Title: ZNF572 Zinc finger protein 572, Homo sapiens [Q7Z3I7]

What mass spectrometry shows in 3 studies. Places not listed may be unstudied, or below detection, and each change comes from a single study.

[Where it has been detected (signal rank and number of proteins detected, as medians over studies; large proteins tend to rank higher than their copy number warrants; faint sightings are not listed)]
- saliva | rank 440 of 1000 (1 study)
- iPSC-derived cardiomyocytes | rank 3800 of 6000 (1 study)
- D283 Med cells | rank 6500 of 9600 (1 study)